# Large ribosomal subunit protein eL31 (Rpl31) in Rattus norvegicus

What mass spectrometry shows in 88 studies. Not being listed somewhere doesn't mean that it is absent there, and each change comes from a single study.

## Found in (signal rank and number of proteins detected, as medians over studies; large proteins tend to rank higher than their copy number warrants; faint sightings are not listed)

- INS-1E cells	rank 85 of 10000 (1 study)
- cultured neuronal cells	rank 130 of 6300 (1 study)
- INS-1 832/13 cells	rank 140 of 3200 (1 study)
- RCS cells	rank 150 of 3400 (1 study)
- submandibular gland	rank 220 of 4700 (1 study)
- bone marrow mesenchymal stromal cells	rank 270 of 7300 (1 study)
- INS-1 cells	rank 230 of 5000 (1 study)
- thymus	rank 260 of 3800 (1 study)
- lung	rank 320 of 5100 (3 studies, 130 to 440)
- atrial cardiomyocytes	rank 320 of 4400 (1 study)
- spleen	rank 250 of 2600 (1 study)
- testis	rank 270 of 3000 (4 studies, 200 to 380)
- liver	rank 270 of 2900 (10 studies, middle half 200 to 470)
- cerebral cortex	rank 340 of 3900 (1 study)
- PC12 cells	rank 360 of 3600 (3 studies, 350 to 450)
- oligodendrocyte precursor cells	rank 360 of 3400 (1 study)
- cortical neurons	rank 430 of 4700 (1 study)
- heart primordium	rank 540 of 7200 (1 study)
- blood	rank 240 of 1400 (1 study)
- prostate	rank 420 of 3900 (1 study)
- C6 cells	rank 220 of 1100 (2 studies, 190 to 250)
- skeletal muscle	rank 360 of 2600 (2 studies, 280 to 430)
- kidney	rank 470 of 4000 (6 studies, 320 to 2600)
- primitive heart tube	rank 700 of 7100 (1 study)
- cardiomyocytes	rank 530 of 3500 (4 studies, 280 to 1500)
- primary hepatocytes	rank 440 of 2200 (1 study)
- ovary	rank 480 of 2400 (1 study)
- cerebellum molecular layer	rank 710 of 5100 (1 study)
- cardiac fibroblasts	rank 540 of 2800 (1 study)
- heart	rank 680 of 4300 (8 studies, middle half 540 to 830)
- cerebellar white matter	rank 780 of 4900 (1 study)
- astrocytes	rank 530 of 2200 (2 studies, 300 to 760)
- left ventricle	rank 830 of 5400 (1 study)
- NR8383 cells	rank 880 of 6000 (1 study)
- muscle	rank 470 of 1400 (1 study)
- ependymal cells	rank 420 of 1100 (1 study)
- right ventricle	rank 920 of 5300 (1 study)
- trigeminal ganglion	rank 910 of 4800 (1 study)
- nucleus accumbens	rank 1100 of 5900 (2 studies, 730 to 1400)
- brain	rank 830 of 3000 (8 studies, middle half 740 to 1100)
- heart ventricle	rank 720 of 2100 (1 study)
- right atrium	rank 1200 of 5700 (1 study)
- lateral septum	rank 1000 of 3800 (1 study)
- left atrium	rank 1300 of 5600 (1 study)
- spinal dorsal horn	rank 700 of 1700 (1 study)
- biotube graft	rank 790 of 1600 (1 study)
- heart left ventricle	rank 1200 of 3600 (2 studies, 790 to 1700)
- cardiomyocyte-neuron co-culture	rank 1000 of 2500 (1 study)
- hippocampus	rank 1500 of 4600 (8 studies, middle half 1200 to 1700)
- colon	rank 940 of 1800 (1 study)
- spinal cord	rank 1700 of 5500 (4 studies, 300 to 2000)
- neocortex	rank 1400 of 3300 (1 study)
- medial prefrontal cortex	rank 1700 of 4500 (1 study)
- frontal cortex	rank 2100 of 5800 (2 studies, 1600 to 2600)
- neurointermediate lobe of pituitary	rank 2900 of 7800 (1 study)
- medial amygdala	rank 2300 of 4500 (1 study)

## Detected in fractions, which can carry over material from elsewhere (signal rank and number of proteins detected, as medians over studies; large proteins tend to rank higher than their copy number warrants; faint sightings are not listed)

- INS-1E cells, membranes	rank 57 of 9300 (1 study)
- INS-1E cells, nucleus	rank 64 of 9300 (1 study)
- INS-1E cells, cytoplasm	rank 220 of 6800 (1 study)
- liver, microsomes	rank 230 of 5400 (1 study)
- spermatids, manchette	rank 170 of 1700 (1 study)
- brain, synaptic vesicles	rank 510 of 3200 (1 study)
- right ventricle, mitochondria	rank 600 of 2500 (1 study)

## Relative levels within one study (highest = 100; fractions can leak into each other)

- liver 100, spleen 55, kidney 40, testis 39, down to brain 20
- liver 100, testis 57, kidney 55, brain 31
- tumor cell spheroids 100, angiotumoroids 72, microvascular fragment spheroids 49
- fractions of INS-1E cells: nucleus 100, membranes 47, whole 38, cytoplasm 27

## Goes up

- doxorubicin vs saline [hearts of young Sprague-Dawley rats, males and females pooled]: 1.5× (n=6)

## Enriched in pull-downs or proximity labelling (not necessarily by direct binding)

- Lys63-ubiquitin pull-down vs control pull-down [pull-downs from primary rat cortical neuron cultures]: 4.4× (n=3)
- PDE2A2-mCherry pull-down vs mCherry alone [RFP-Trap pull-downs from neonatal rat ventricular myocytes]: quantified only in PDE2A2 bait (n=3)

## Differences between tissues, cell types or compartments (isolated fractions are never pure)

- synaptic vesicle fraction vs synaptosome fraction [Rattus norvegicus brain]: 2.1× higher (n=3)
- brain vs liver [Rattus norvegicus]: 3.1× lower (n=3)
- defect callus with scaffold vs contralateral bone, diabetic rats, 21 days [femoral bone tissue of rats]: 2× higher (n=4)
- cytoplasm vs total lysate [Rattus norvegicus INS-1E cells]: 1.9× lower (n=3)
- nucleus vs total lysate [Rattus norvegicus INS-1E cells]: 2.3× higher (n=3)
- kidney vs liver [Rattus norvegicus]: 1.9× lower (n=3)
- left atrium vs left ventricle [heart tissue of rats]: 1.9× lower (n=3)
- liver vs brain [Rattus norvegicus]: 4.7× higher (n=8, technical repeats)
- skeletal muscle vs liver, both fresh frozen [Rattus norvegicus]: 3.2× lower (n=4)
- testis vs liver, both fresh frozen [Rattus norvegicus]: 1.9× lower (n=4)
- testis vs liver [Rattus norvegicus]: 1.6× lower (n=3)